CG17224 SD19372p in Drosophila melanogaster [Q8MRW0]

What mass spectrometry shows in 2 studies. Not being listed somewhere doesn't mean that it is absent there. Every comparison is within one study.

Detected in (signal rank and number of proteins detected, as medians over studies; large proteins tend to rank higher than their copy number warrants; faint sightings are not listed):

- head; #3700 of 5300 (1 study)

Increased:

- salm knockdown vs wild type, in indirect flight muscles of adult Drosophila melanogaster: 2.9× (n=2)

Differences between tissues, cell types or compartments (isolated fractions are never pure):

- jump muscle vs flight muscle, in Drosophila melanogaster: 2.3× higher (n=2)